## Cyp12a4 – Probable cytochrome P450 12a4, mitochondrial, Drosophila melanogaster [Q9VE00]

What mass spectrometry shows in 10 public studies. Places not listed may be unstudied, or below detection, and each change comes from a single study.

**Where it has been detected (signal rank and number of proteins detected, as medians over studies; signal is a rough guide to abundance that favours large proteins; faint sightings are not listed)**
- midgut | rank 330 of 1400 (3 studies, 130 to 380)
- larva | rank 850 of 5100 (2 studies, 530 to 1200)
- prepupa | rank 1000 of 6900 (1 study)
- whole body | rank 880 of 4900 (2 studies, 720 to 1000)
- head | rank 1600 of 5300 (3 studies, 1300 to 2500)

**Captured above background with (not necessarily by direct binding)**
- NeutrAvidin pull-downs of biotinylated proteins from fat body of Drosophila melanogaster larvae 6 h after wing imaginal disc ablation; Golgi Mgat2-TurboID vs cytosolic V5-TurboID labeling: 2.9-fold (n=3)
- NeutrAvidin pull-downs of biotinylated proteins from fat body of Drosophila melanogaster larvae 6 h after wing imaginal disc ablation; ER BirA*G3-ER vs cytosolic V5-TurboID labeling: 2.5-fold (n=3)
- NeutrAvidin pull-downs of biotinylated proteins from fat body of Drosophila melanogaster larvae 0 h after wing imaginal disc ablation; Golgi Mgat2-TurboID vs cytosolic V5-TurboID labeling: 3.2-fold (n=3)
- NeutrAvidin pull-downs of biotinylated proteins from fat body of Drosophila melanogaster larvae 0 h after wing imaginal disc ablation; ER BirA*G3-ER vs cytosolic V5-TurboID labeling: 2.1-fold (n=3)